**Caenorhabditis elegans mlc-4, Myosin regulatory light chain [Q09510]**

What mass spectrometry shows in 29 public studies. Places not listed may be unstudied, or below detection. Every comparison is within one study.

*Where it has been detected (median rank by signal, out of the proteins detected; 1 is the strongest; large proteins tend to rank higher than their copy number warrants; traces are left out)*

• whole organism — rank 530 of 3800 (7 studies, 140 to 1700)
• gonad — rank 610 of 2500 (1 study)
• whole body — rank 1000 of 5100 (7 studies, 480 to 2300)
• embryo — rank 650 of 1900 (1 study)
• whole animal — rank 1000 of 4700 (4 studies, 150 to 1700)
• whole worm — rank 640 of 1400 (1 study)
• adult worm — rank 950 of 2100 (1 study)
• young adult — rank 1700 of 4900 (3 studies, 620 to 2500)
• L4 larva — rank 1900 of 6000 (1 study)
• gravid adult — rank 2000 of 3400 (1 study)
• larva — rank 2200 of 3300 (1 study)

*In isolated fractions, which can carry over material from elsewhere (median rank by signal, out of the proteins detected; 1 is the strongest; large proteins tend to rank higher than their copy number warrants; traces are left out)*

• whole animal, polysomes — rank 390 of 2900 (1 study)

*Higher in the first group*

• adult day 10 vs adult day 1 — single whole adult Caenorhabditis elegans worms — 1.5-fold (n=10)

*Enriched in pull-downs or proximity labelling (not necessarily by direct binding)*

• anti-Lys48-linked polyubiquitin IP vs anti-FLAG control IP — immunoprecipitates from wild-type Caenorhabditis elegans at day 5 of adulthood — quantified only in K48 polyUb IP (n=3)
• TurboID::PRG-1 pull-down vs TurboID::PIE-1 3'UTR control — TurboID proximity-labelling pull-downs from adult Caenorhabditis elegans — 4.9-fold (n=3)
• ENDU-2::EGFP pull-down vs control pull-down — anti-GFP immunoprecipitates from Caenorhabditis elegans animals — quantified only in ENDU-2 IP (n=2)

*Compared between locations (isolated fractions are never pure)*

• gonad vs intestine, single-worm tissue — Caenorhabditis elegans — 26-fold higher (n=6)
• gonad vs intestine, tissue pooled from five worms — Caenorhabditis elegans — 3.5-fold higher (n=4)